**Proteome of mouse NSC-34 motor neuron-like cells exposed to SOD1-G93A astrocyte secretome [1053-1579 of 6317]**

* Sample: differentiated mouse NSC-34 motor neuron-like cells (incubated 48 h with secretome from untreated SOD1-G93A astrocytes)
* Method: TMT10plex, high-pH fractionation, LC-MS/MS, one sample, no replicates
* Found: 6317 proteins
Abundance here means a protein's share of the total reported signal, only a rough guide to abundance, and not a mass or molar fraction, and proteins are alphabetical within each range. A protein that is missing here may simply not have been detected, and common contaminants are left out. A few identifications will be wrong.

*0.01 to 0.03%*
Protein Aamp (AAMP); Alanine--tRNA ligase, mitochondrial (Aars2); 4-aminobutyrate aminotransferase, mitochondrial (Abat); ATP-binding cassette sub-family B member 6 (Abcb6); Mitochondrial potassium channel ATP-binding subunit (Abcb8); ATP-binding cassette, sub-family C (CFTR/MRP), member 1 (ABCC1); Phosphatidylserine lipase ABHD16A (Abhd16a); Active breakpoint cluster region-related protein (ABR); Long-chain-specific acyl-CoA dehydrogenase, mitochondrial (ACADL); Medium-chain specific acyl-CoA dehydrogenase, mitochondrial (Acadm); Acetyl-CoA acetyltransferase, cytosolic (Acat2); Beta-centractin (Actr1b); Actin-related protein 2 (Actr2); Disintegrin and metalloproteinase domain-containing protein 10 (Adam10).
Activity-dependent neuroprotector homeobox protein (Adnp); ADP-ribosylhydrolase ARH1 (Adprh); Adenylosuccinate lyase (Adsl); Mitochondrial inner membrane m-AAA protease component AFG3L1 (Afg3l1); Protein Agl (AGL); 1-acyl-sn-glycerol-3-phosphate acyltransferase (AGPAT1); 1-acyl-sn-glycerol-3-phosphate acyltransferase gamma (Agpat3); Alkyldihydroxyacetonephosphate synthase, peroxisomal (AGPS); Protein ELYS (Ahctf1); Adenylate kinase isoenzyme 1 (Ak1); Aldo-keto reductase family 1 member B7 (Akr1b7); Delta-aminolevulinic acid dehydratase (Alad); Aldehyde dehydrogenase family 16 member A1 (Aldh16a1); Aldehyde dehydrogenase X, mitochondrial (Aldh1b1).
Aldehyde dehydrogenase, mitochondrial (Aldh2); Dolichyl-phosphate beta-glucosyltransferase (Alg5); Alpha-methylacyl-CoA racemase (Amacr); AMP deaminase 3 (Ampd3); Anaphase-promoting complex subunit 1 (Anapc1); Rabankyrin-5 (Ankfy1); Acidic leucine-rich nuclear phosphoprotein 32 family member A (Anp32a); Acidic leucine-rich nuclear phosphoprotein 32 family member B (Anp32b); AP-2 complex subunit beta (Ap2b1); AP-3 complex subunit beta-2 (Ap3b2); Acylamino-acid-releasing enzyme (APEH); DNA repair nuclease/redox regulator APEX1 (Apex1); Amyloid-beta precursor protein (App); Arginine and glutamate-rich protein 1 (Arglu1).
AT-rich interactive domain-containing protein 1A (Arid1a); E3 ubiquitin-protein ligase ARIH1 (Arih1); Arf-GAP with SH3 domain, ANK repeat and PH domain-containing protein 1 (ASAP1); Set1/Ash2 histone methyltransferase complex subunit ASH2 (ASH2L); Aspartyl/asparaginyl beta-hydroxylase (ASPH); Arginyl-tRNA--protein transferase 1 (Ate1); ATPase inhibitor, mitochondrial (ATPIF1); Mitochondrial chaperone BCS1 (Bcs1l); D-beta-hydroxybutyrate dehydrogenase, mitochondrial (Bdh1); BMS1 homolog, ribosome assembly protein (Yeast) (BMS1); Biorientation of chromosomes in cell division protein 1-like 1 (BOD1L); 3'(2'),5'-bisphosphate nucleotidase 1 (BPNT1); Golgi-resident adenosine 3',5'-bisphosphate 3'-phosphatase (Bpnt2); BRO1 domain-containing protein BROX (Brox).
Protein Btaf1 (BTAF1); Protein BUD31 homolog (Bud31); Calcium-binding protein 39 (Cab39); Calmodulin (CALM1); Catalase (Cat); Carbonyl reductase 1 (CBR1); 3-oxoacyl-[acyl-carrier-protein] reductase (Cbr4); Coiled-coil and C2 domain-containing protein 1B (Cc2d1b); Coiled-coil domain-containing protein 93 (CCDC93); CD151 antigen (Cd151); CDC16 cell division cycle 16 homolog (S. cerevisiae), isoform CRA_e (CDC16); CDC23 (Cell division cycle 23, yeast, homolog), isoform CRA_c (CDC23); Cell division cycle protein 27 homolog (Cdc27); Serine/threonine-protein kinase MRCK beta (Cdc42bpb).
Cell division cycle 5-like protein (CDC5L); CDK5 regulatory subunit-associated protein 3 (Cdk5rap3); CUG triplet repeat, RNA binding protein 1, isoform CRA_b (CELF1); Centrosomal protein of 170 kDa (CEP170); Craniofacial development protein 1 (Cfdp1); CLIP-associating protein 1 (CLASP1); CAP-Gly domain-containing linker protein 1 (CLIP1); Clustered mitochondria protein homolog (CLUH); Cytidine monophospho-N-acetylneuraminic acid synthetase (CMAS); Carboxymethylenebutenolidase homolog (Cmbl); Cap-specific mRNA (nucleoside-2'-O-)-methyltransferase 1 (Cmtr1); Cytosolic non-specific dipeptidase (Cndp2); CCR4-NOT transcription complex subunit 10 (Cnot10); Protein canopy homolog 2 (Cnpy2).
Conserved oligomeric Golgi complex subunit 4 (Cog4); COP9 signalosome complex subunit 4 (Cops4); COP9 signalosome complex subunit 5 (Cops5); Coronin-7 (Coro7); Coactosin-like protein (COTL1); Carboxypeptidase D (Cpd); Cleavage and polyadenylation-specificity factor subunit 6 (CPSF6); Carnitine O-palmitoyltransferase 1, liver isoform (Cpt1a); Carnitine O-palmitoyltransferase 2, mitochondrial (Cpt2); Carnitine O-acetyltransferase (CRAT); Crooked neck-like protein 1 (Crnkl1); Peroxisomal carnitine O-octanoyltransferase (Crot); Casein kinase II subunit alpha' (Csnk2a2); Cleavage stimulation factor subunit 1 (Cstf1).
C-terminal-binding protein 2 (Ctbp2); Beta-catenin-like protein 1 (Ctnnbl1); Cullin-4A (Cul4a); Cullin-7 (Cul7); Pre-mRNA-splicing factor CWC22 homolog (CWC22); Cytochrome c1, heme protein, mitochondrial (Cyc1); Lanosterol 14-alpha demethylase (Cyp51a1); D3Z1N9; 28S ribosomal protein S29, mitochondrial (DAP3); Lipoamide acyltransferase component of branched-chain alpha-keto acid dehydrogenase complex, mitochondrial (Dbt); DDB1- and CUL4-associated factor 13 (Dcaf13); DDB1- and CUL4-associated factor 8 (Dcaf8); Dephospho-CoA kinase domain-containing protein (Dcakd); Putative hydrolase DDAH2 (Ddah2).
Probable ATP-dependent RNA helicase DDX10 (Ddx10); DEAD (Asp-Glu-Ala-Asp) box polypeptide 17, isoform CRA_a (DDX17); ATP-dependent RNA helicase DDX19A (Ddx19a); Probable ATP-dependent RNA helicase DDX27 (Ddx27); ATP-dependent RNA helicase DDX39A (Ddx39a); ATP-dependent RNA helicase DDX3X (DDX3X); DEAD (Asp-Glu-Ala-Asp) box polypeptide 47 (DDX47); ATP-dependent RNA helicase DDX50 (Ddx50); ATP-dependent RNA helicase DDX54 (Ddx54); DEAD (Asp-Glu-Ala-Asp) box polypeptide 56 (DDX56); Probable ATP-dependent RNA helicase DDX6 (Ddx6); DEAH (Asp-Glu-Ala-His) box polypeptide 38 (DHX38); Diablo IAP-binding mitochondrial protein (Diablo); Protein diaphanous homolog 1 (DIAPH1).
Digestive organ expansion factor homolog (DIEXF); Dihydrolipoyllysine-residue acetyltransferase component of pyruvate dehydrogenase complex, mitochondrial (Dlat); Dihydrolipoyllysine-residue succinyltransferase component of 2-oxoglutarate dehydrogenase complex, mitochondrial (Dlst); Dynein axonemal assembly factor 10 (Dnaaf10); DnaJ (Hsp40) homolog, subfamily B, member 1 (DNAJB1); DnaJ homolog subfamily C member 10 (Dnajc10); Deoxynucleotidyltransferase terminal-interacting protein 2 (Dnttip2); Dipeptidyl peptidase 9 (Dpp9); Destrin (DSTN); Thymidylate kinase (Dtymk); tRNA-dihydrouridine(47) synthase (DUS3L); Cytoplasmic dynein 1 intermediate chain 2 (DYNC1I2); Cytoplasmic dynein 1 light intermediate chain 1 (DYNC1LI1); Cytoplasmic dynein 2 heavy chain 1 (Dync2h1).
Dysferlin (DYSF); Transcription factor COE3 (Ebf3); Delta(3,5)-Delta(2,4)-dienoyl-CoA isomerase, mitochondrial (Ech1); Eukaryotic translation elongation factor 1 epsilon-1 (Eef1e1); EH domain-containing protein 1 (EHD1); Translation initiation factor eIF-2B subunit delta (EIF2B4); Eukaryotic translation initiation factor 3 subunit M (Eif3m); Eukaryotic translation initiation factor 4E (EIF4E); Endosome/lysosome-associated apoptosis and autophagy regulator family member 2 (Elapor2); Elongin-B (Elob); Echinoderm microtubule-associated protein-like 4 (EML4); Epidermal growth factor receptor substrate 15-like 1 (Eps15l1); Erbin (Erbin); Enhancer of rudimentary homolog (Erh).
Endoplasmic reticulum resident protein 44 (Erp44); ESF1 homolog (ESF1); Eukaryotic peptide chain release factor subunit 1 (Etf1); Exocyst complex component 1 (EXOC1); Exocyst complex component 3 (Exoc3); Exocyst complex component 4 (Exoc4); Exocyst complex component 5 (Exoc5); CBP-interacting protein 3 (EXOSC8); Fatty acyl-CoA reductase 1 (Far1); Fibulin-1 (Fbln1); NADPH:adrenodoxin oxidoreductase, mitochondrial (Fdxr); Ferrochelatase, mitochondrial (Fech); Flap endonuclease 1 (FEN1); Peptidyl-prolyl cis-trans isomerase FKBP10 (Fkbp10).
Peptidyl-prolyl cis-trans isomerase FKBP9 (Fkbp9); Fibronectin type-III domain-containing protein 3A (FNDC3A); Fibronectin type III domain-containing protein 3B (FNDC3B); Protein farnesyltransferase/geranylgeranyltransferase type-1 subunit alpha (FNTA); Protein FRG1 (Frg1); Protein Fryl (FRYL); FSD1-like protein (FSD1L); Ras GTPase-activating protein-binding protein 1 (G3bp1); Ras GTPase-activating protein-binding protein 2 (G3bp2); G3X9L6; N-acetylgalactosaminyltransferase 7 (Galnt7); Lysosomal acid glucosylceramidase (Gba1); GRIP and coiled-coil domain-containing protein 2 (Gcc2); GTP cyclohydrolase 1 (Gch1).
Glutamate--cysteine ligase regulatory subunit (Gclm); GDP-L-fucose synthase (Gfus); Glutaredoxin-3 (Glrx3); Protein Gm15800 (GM15800); Guanine nucleotide-binding protein subunit alpha-13 (Gna13); Guanine nucleotide-binding protein G(o) subunit alpha (Gnao1); Dihydroxyacetone phosphate acyltransferase (Gnpat); N-acetylglucosamine-6-sulfatase (Gns); Gephyrin (Gphn); Growth factor receptor-bound protein 2 (GRB2); G-rich sequence factor 1 (GRSF1); Eukaryotic peptide chain release factor GTP-binding subunit ERF3A (Gspt1); Transcription initiation factor IIB (Gtf2b); Guanylate kinase (Guk1).
Beta-glucuronidase (Gusb); Histone H1.4 (H1-4); H1 histone family, member X (H1FX); Hydroxyacylglutathione hydrolase, mitochondrial (HAGH); HEAT repeat-containing protein 5B (Heatr5b); Lymphocyte-specific helicase (Hells); Huntingtin-interacting protein 1-related protein (Hip1r); Histone H3 (Hist2h3b); Signal peptide peptidase (Hm13); Hydroxymethylglutaryl-CoA synthase, cytoplasmic (Hmgcs1); Heterogeneous nuclear ribonucleoprotein D, isoform CRA_b (HNRNPD); Heterogeneous nuclear ribonucleoprotein H (Hnrnph1); MCG11326, isoform CRA_b (HNRNPH3); Very-long-chain 3-oxoacyl-CoA reductase (Hsd17b12).
Hsp70-binding protein 1 (Hspbp1); 17S U2 SnRNP complex component HTATSF1 (Htatsf1); Isocitrate dehydrogenase [NAD] subunit gamma 1, mitochondrial (Idh3g); Insulin-like growth factor 2 mRNA-binding protein 2 (Igf2bp2); Insulin-like growth factor 2 mRNA-binding protein 3 (Igf2bp3); Protein Red (Ik); Scaffold protein ILK (Ilk); Integrin-linked kinase-associated serine/threonine phosphatase 2C (Ilkap); Inositol (Myo)-1(Or 4)-monophosphatase 1 (IMPA1); Inositol (Myo)-1(Or 4)-monophosphatase 2, isoform CRA_b (IMPA2); Inosine-5'-monophosphate dehydrogenase (IMPDH1); Importin-11 (Ipo11); Protein Iqgap3 (IQGAP3); IST1 homolog (Ist1).
Integrin alpha-6 (Itga6); Intersectin-1 (ITSN1); Isovaleryl-CoA dehydrogenase, mitochondrial (Ivd); Katanin p80 WD40 repeat-containing subunit B1 (Katnb1); Protein Kidins220 (KIDINS220); Protein Kif13b (KIF13B); Kinesin-like protein KIF23 (Kif23); Kinesin heavy chain isoform 5C (Kif5c); Kinesin light chain 1 (KLC1); Importin subunit alpha-1 (Kpna2); KRR1 small subunit processome component homolog (KRR1); Lysosome-associated membrane glycoprotein 1 (Lamp1); Lectin, mannose-binding 2-like, isoform CRA_b (LMAN2L); Large subunit GTPase 1 homolog (Lsg1).
Putative RNA-binding protein Luc7-like 2 (Luc7l2); Acyl-protein thioesterase 1 (Lypla1); Mitotic spindle assembly checkpoint protein MAD1 (Mad1l1); m-AAA protease-interacting protein 1, mitochondrial (Maip1); Amine oxidase [flavin-containing] A (Maoa); Microtubule-associated protein 1S (Map1s); Microtubule-associated protein 2 (Map2); Mitogen-activated protein kinase kinase kinase kinase 4 (MAP4K4); Mitogen-activated protein kinase 1 (Mapk1); Methionine adenosyltransferase 2 subunit beta (Mat2b); NADP-dependent malic enzyme (Me1); NAD-dependent malic enzyme, mitochondrial (Me2); eEF1A lysine and N-terminal methyltransferase (Mettl13); Mitofusin-2 (Mfn2).
Calcium uptake protein 1, mitochondrial (Micu1); Malectin (MLEC); DNA mismatch repair protein Mlh1 (Mlh1); Mixed lineage kinase domain-like protein (Mlkl); Malonyl-CoA decarboxylase, mitochondrial (Mlycd); MMS19 nucleotide excision repair protein homolog (Mms19); Methylmalonyl-CoA mutase, mitochondrial (Mmut); Motile sperm domain-containing protein 2 (MOSPD2); Mitochondrial pyruvate carrier 1 (Mpc1); Myosin phosphatase Rho-interacting protein (Mprip); Large ribosomal subunit protein uL11m (Mrpl11); Large ribosomal subunit protein mL38 (Mrpl38); Large ribosomal subunit protein uL4m (Mrpl4); Small ribosomal subunit protein mS22 (Mrps22).
Large ribosomal subunit protein mL65 (Mrps30); DNA mismatch repair protein Msh6 (Msh6); Protein LYRIC (Mtdh); Myosin-14 (MYH14); Myosin light polypeptide 6 (Myl6); Myo18a protein (MYO18A); Unconventional myosin-Ic (Myo1c); Unconventional myosin-IXb (Myo9b); N-alpha-acetyltransferase 50 (Naa50); NAD kinase 2, mitochondrial (Nadk2); NEDD8-activating enzyme E1 regulatory subunit (NAE1); Nicotinamide phosphoribosyltransferase (Nampt); Gamma-soluble NSF attachment protein (Napg); Condensin complex subunit 2 (Ncaph).
Nuclear cap-binding protein subunit 2 (Ncbp2); Kinetochore protein NDC80 homolog (Ndc80); Cytochrome c oxidase subunit NDUFA4 (Ndufa4); NADH dehydrogenase [ubiquinone] 1 alpha subcomplex subunit 9, mitochondrial (NDUFA9); NADH dehydrogenase [ubiquinone] 1 alpha subcomplex assembly factor 2 (Ndufaf2); NADH dehydrogenase [ubiquinone] iron-sulfur protein 2, mitochondrial (Ndufs2); Neurofilament heavy polypeptide (Nefh); Neurofilament 3, medium (NEFM); NHL repeat containing 2 (NHLRC2); NIF3-like protein 1 (Nif3l1); Protein NipSnap homolog 1 (Nipsnap1); Neurolysin, mitochondrial (Nln); Nucleolar protein 6 (Nol6); Probable 28S rRNA (cytosine-C(5))-methyltransferase (NOP2).
NAD(P)H dehydrogenase [quinone] 1 (NQO1); Nardilysin (Nrdc); NAD(P) dependent steroid dehydrogenase-like (NSDHL); Cytosolic 5'-nucleotidase 3A (Nt5c3a); 5'-nucleotidase domain-containing protein 3 (Nt5dc3); NEDD8 ultimate buster 1 (NUB1); NudC domain-containing protein 1 (Nudcd1); Nuclear pore complex protein Nup54 (Nup54); Nuclear pore complex protein Nup88 (Nup88); Oxysterol-binding protein (OSBPL8); Ubiquitin thioesterase OTUB1 (Otub1); Polyadenylate-binding protein (PABPC4); Protein kinase C and casein kinase substrate in neurons 2, isoform CRA_a (PACSIN2); Platelet-activating factor acetylhydrolase IB subunit beta (Pafah1b1).
Platelet-activating factor acetylhydrolase IB subunit gamma (PAFAH1B3); Protein PALS2 (Pals2); 4'-phosphopantetheine phosphatase (Pank4); Presenilin-associated rhomboid-like protein, mitochondrial (Parl); Protein PBDC1 (Pbdc1); Pterin-4-alpha-carbinolamine dehydratase (Pcbd1); PCI domain-containing protein 2 (Pcid2); 28 kDa heat- and acid-stable phosphoprotein (PDAP1); Programmed cell death protein 6 (Pdcd6); Pyruvate dehydrogenase E1 component subunit beta, mitochondrial (Pdhb); Peptidase D (PEPD); Prefoldin 1 (PFDN1); ATP-dependent 6-phosphofructokinase, liver type (Pfkl); Phosphopentomutase (Pgm2).
Glycerol-3-phosphate phosphatase (Pgp); PH-interacting protein (PHIP); Phosphatidylinositol 4-kinase alpha (Pi4ka); Phosphatidylinositol-binding clathrin assembly protein (Picalm); GPI-anchor transamidase component PIGT (Pigt); Phosphatidylinositol 3-kinase regulatory subunit alpha (Pik3r1); Peptidyl-prolyl cis-trans isomerase NIMA-interacting 4 (Pin4); Phosphatidylinositol 5-phosphate 4-kinase type-2 gamma (Pip4k2c); Phosphoinositide phospholipase C (PLCB4); Mitochondrial-processing peptidase subunit beta (Pmpcb); Purine nucleoside phosphorylase (Pnp); Calcium-independent phospholipase A2-gamma (Pnpla8); DNA polymerase alpha catalytic subunit (Pola1); DNA-directed RNA polymerase I subunit RPA1 (Polr1a).
DNA-directed RNA polymerases I, II, and III subunit RPABC1 (POLR2E); Suppressor of SWI4 1 homolog (Ppan); Ppfia1 protein (PPFIA1); Protein phosphatase 1A (Ppm1a); Protoporphyrinogen oxidase (Ppox); Serine/threonine-protein phosphatase 2A 55 kDa regulatory subunit B (PPP2R2A); Protein phosphatase 3 catalytic subunit alpha (Ppp3ca); Serine/threonine-protein phosphatase 4 regulatory subunit 1 (PPP4R1); Prolyl endopeptidase-like (Prepl); DNA primase small subunit (Prim1); 5'-AMP-activated protein kinase catalytic subunit alpha-1 (Prkaa1); Protein arginine N-methyltransferase 7 (Prmt7); U4/U6 small nuclear ribonucleoprotein Prp3 (Prpf3); Protein PRRC2C (PRRC2C).
Protein prune homolog 2 (Prune2); Proteasome subunit alpha type (PSMA5); Proteasome subunit beta type (PSMB3); Proteasome subunit beta type-6 (Psmb6); 26S proteasome non-ATPase regulatory subunit 4 (Psmd4); 26S proteasome non-ATPase regulatory subunit 5 (Psmd5); 26S proteasome non-ATPase regulatory subunit 8 (PSMD8); Proteasome activator complex subunit 2 (Psme2); Proteasome activator complex subunit 3 (Psme3); Phosphoserine phosphatase (Psph); Serine/threonine-protein phosphatase 2A activator (Ptpa); Peptidyl-tRNA hydrolase 2, mitochondrial (Ptrh2); tRNA pseudouridine synthase Pus10 (Pus10); Pseudouridylate synthase 7 homolog (Pus7).
Periodic tryptophan protein 2 homolog (Pwp2); Pyrroline-5-carboxylate reductase (PYCR2); RAB14 protein (RAB14); RAB1, member RAS oncogene family, isoform CRA_a (RAB1A); Rab3 GTPase-activating protein catalytic subunit (Rab3gap1); Rab GTPase-activating protein 1 (Rabgap1); Geranylgeranyl transferase type-2 subunit alpha (Rabggta); UV excision repair protein RAD23 homolog A (Rad23a); mRNA export factor (Rae1); RNA-binding protein Raly (Raly); Ran-binding protein 9 (RANBP9); Protein Rasa1 (RASA1); RB1-inducible coiled-coil protein 1 (Rb1cc1); Retinoblastoma-binding protein 5 (RBBP5).
RNA-binding protein 15 (Rbm15); Probable RNA-binding protein 19 (RBM19); RNA-binding protein 34 (Rbm34); RNA-binding protein 39 (Rbm39); Recombining binding protein suppressor of hairless (Drosophila), isoform CRA_b (RBPJ); Reticulocalbin-2 (Rcn2); N-acylglucosamine 2-epimerase (Renbp); Replication factor C subunit 1 (RFC1); Replication factor C subunit 4 (RFC4); Regulator of microtubule dynamics protein 3 (Rmdn3); mRNA cap guanine-N(7) methyltransferase (Rnmt); RNA-binding protein with serine-rich domain 1 (Rnps1); RNA-binding protein Ro60 (RO60); Large ribosomal subunit protein uL14 (Rpl23).
Protein Rpl23a-ps3 (RPL23A); Large ribosomal subunit protein eL27 (Rpl27); Large ribosomal subunit protein uL15 (Rpl27a); Large ribosomal subunit protein eL30 (Rpl30); Large ribosomal subunit protein eL33 (Rpl35a); 60S ribosomal protein L36 (RPL36); Large ribosomal subunit protein eL43 (Rpl37a); Regulation of nuclear pre-mRNA domain-containing protein 2 (RPRD2); Small ribosomal subunit protein eS10 (Rps10); Small ribosomal subunit protein eS8 (Rps8); Regulatory-associated protein of mTOR (RPTOR); U3 small nucleolar RNA-interacting protein 2 (Rrp9); Ribosome biogenesis regulatory protein homolog (Rrs1); Deoxynucleoside triphosphate triphosphohydrolase SAMHD1 (Samhd1).
Sarcosine dehydrogenase (SARDH); Myotubularin-related protein 5 (Sbf1); Retinoid-inducible serine carboxypeptidase (Scpep1); 45 kDa calcium-binding protein (Sdf4); Epimerase family protein SDR39U1 (Sdr39u1); Signal peptidase complex catalytic subunit SEC11 (SEC11A); Protein SEC13 homolog (Sec13); Vesicle-trafficking protein SEC22b (Sec22b); Protein Sec24c (SEC24C); Protein Sec24d (SEC24D); Translocation protein SEC62 (Sec62); Septin-2 (SEPT2); Septin-5 (Septin5); Axotomy induced glycoprotein 2 (SERINC1).
Serpin B6 (Serpinb6a); Splicing factor 1 (SF1); Small glutamine-rich tetratricopeptide repeat-containing protein alpha (Sgta); Shootin-1 (Shtn1); Paired amphipathic helix protein Sin3a (Sin3a); Superkiller complex protein 2 (Skic2); Mitochondrial dicarboxylate carrier (Slc25a10); Solute carrier family 25 member 33 (Slc25a33); Acetyl-coenzyme A transporter 1 (Slc33a1); SWI/SNF complex subunit SMARCC1 (Smarcc1); Structural maintenance of chromosomes protein 5 (Smc5); Sphingomyelin phosphodiesterase 3 (Smpd3); Sphingomyelin phosphodiesterase 4 (Smpd4); Gamma-synuclein (SNCG).
Sorting nexin 1 (SNX1); Sorting nexin (SNX18); Protein SON (SON); C-Jun-amino-terminal kinase-interacting protein 4 (Spag9); Signal peptidase complex subunit 3 (Spcs3); Paraplegin (SPG7); Cohesin subunit SA-2 (STAG2); Signal transducer and activator of transcription 3 (Stat3); Stomatin (Stom); Spermatid perinuclear RNA-binding protein (Strbp); Protein SGT1 homolog (Sugt1); Small ubiquitin-related modifier 1 (Sumo1); ATP-dependent RNA helicase SUPV3L1, mitochondrial (Supv3l1); SURF1-like protein (SURF1).
Nesprin-1 (Syne1); Tubulin-folding cofactor B (Tbcb); Serine/threonine-protein kinase TBK1 (TBK1); FAST kinase domain-containing protein 4 (Tbrg4); Transcription elongation factor B polypeptide 1 (TCEB1); Testis-expressed protein 30 (Tex30); Tuftelin-interacting protein 11 (TFIP11); Protein THEM6 (Them6); THO complex subunit 1 (Thoc1); THO complex subunit 5 homolog (THOC5); tRNA (guanine(6)-N(2))-methyltransferase THUMP3 (Thumpd3); Thymocyte nuclear protein 1 (Thyn1); Tight junction protein ZO-1 (TJP1); Transmembrane 9 superfamily member 3 (Tm9sf3).
Transmembrane protein 131 (Tmem131); Protein Tmem181a (TMEM181A); Cell cycle control protein 50A (Tmem30a); Transportin-1 (Tnpo1); Mitochondrial import receptor subunit TOM40 homolog (Tomm40); DNA topoisomerase 2-binding protein 1 (Topbp1); Torsin-3A (Tor3a); TP53-binding protein 1 (Tp53bp1); Trafficking protein particle complex subunit 3 (Trappc3); E3 ubiquitin-protein ligase TRIM32 (TRIM32); Triple functional domain protein (Trio); Protein Trip11 (TRIP11); E3 ubiquitin-protein ligase TRIP12 (Trip12); RIKEN cDNA 1190005F20, isoform CRA_a (TRMT1L).
tRNA (uracil-5-)-methyltransferase homolog A (TRMT2A); tRNA (adenine(58)-N(1))-methyltransferase non-catalytic subunit TRM6 (Trmt6); Translin-associated protein X (Tsnax); Tetratricopeptide repeat protein 1 (Ttc1); Tetratricopeptide repeat protein 39B (Ttc39b); Thioredoxin domain-containing protein 9 (Txndc9); Thioredoxin-like protein 1 (Txnl1); Thymidylate synthase (Tyms); MCG14259, isoform CRA_a (U2AF1); NEDD8-conjugating enzyme Ubc12 (Ube2m); Ubiquitin-conjugating enzyme E2 N (Ube2n); (E3-independent) E2 ubiquitin-conjugating enzyme UBE2O (Ube2o); Ubiquitin-conjugating enzyme E2 Z (Ube2z); E3 UFM1-protein ligase 1 (Ufl1).
Protein Uggt2 (UGGT2); Cytochrome b-c1 complex subunit Rieske, mitochondrial (Uqcrfs1); Cytochrome b-c1 complex subunit 6, mitochondrial (Uqcrh); Nucleolar pre-ribosomal-associated protein 1 (URB1); Protein Urb2 (URB2); Ubiquitin carboxyl-terminal hydrolase 10 (Usp10); Ubiquitin carboxyl-terminal hydrolase 19 (USP19); Ubiquitin carboxyl-terminal hydrolase 24 (Usp24); Ubiquitin carboxyl-terminal hydrolase 39 (Usp39); Ubiquitin carboxyl-terminal hydrolase 4 (USP4); Ubiquitin carboxyl-terminal hydrolase 48 (USP48); U3 small nucleolar RNA-associated protein 18 homolog (UTP18); Synaptic vesicle membrane protein VAT-1 homolog (VAT1); Deubiquitinating protein VCIP135 (VCPIP1).
Neurosecretory protein VGF (Vgf); Vacuolar protein sorting-associated protein 11 homolog (Vps11); Vacuolar protein sorting-associated protein 26A (Vps26a); Vacuolar protein sorting-associated protein 26B (Vps26b); Vacuolar protein sorting-associated protein 33B (Vps33b); Vacuolar protein sorting 36 (Yeast) (VPS36); Syndetin (Vps50); Vacuolar protein sorting-associated protein 53 homolog (Vps53); Ribosome biogenesis protein WDR12 (WDR12); WD repeat-containing protein 70 (Wdr70); WD repeat-containing protein 75 (Wdr75); Serine/threonine-protein kinase WNK1 (Wnk1); ATPase WRNIP1 (Wrnip1); Exportin-4 (XPO4).
5'-3' exoribonuclease 2 (Xrn2); Synaptobrevin homolog YKT6 (Ykt6); YTH domain-containing family protein 2 (Ythdf2); Protein Zc3h7b (ZC3H7B); Terminal uridylyltransferase 4 (ZCCHC11); Zinc finger protein 330 (Znf330); NFX1-type zinc finger-containing protein 1 (Znfx1); Zinc-regulated GTPase metalloprotein activator 1 (Zng1); Zinc finger ZZ-type and EF-hand domain-containing protein 1 (ZZEF1).